## Equus caballus CRP – Pentraxin family member

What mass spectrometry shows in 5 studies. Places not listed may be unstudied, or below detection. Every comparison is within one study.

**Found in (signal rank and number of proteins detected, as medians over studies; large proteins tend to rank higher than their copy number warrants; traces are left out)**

synovial fluid	rank 280 of 670 (1 study)
articular cartilage	rank 960 of 3000 (1 study)
endometrium	rank 1400 of 2000 (1 study)
deep digital flexor tendon	rank 2100 of 3900 (1 study)
superficial digital flexor tendon	rank 2400 of 4600 (1 study)

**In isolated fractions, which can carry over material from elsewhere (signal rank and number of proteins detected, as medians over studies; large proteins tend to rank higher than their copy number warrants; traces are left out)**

blood plasma, depleted of abundant proteins	rank 110 of 930 (1 study)

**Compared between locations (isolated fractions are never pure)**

Equus caballus; deep digital flexor tendon vs common digital extensor tendon: 3.1-fold higher (n=19)
Equus caballus; superficial digital flexor tendon vs common digital extensor tendon: 4.5-fold higher (n=19)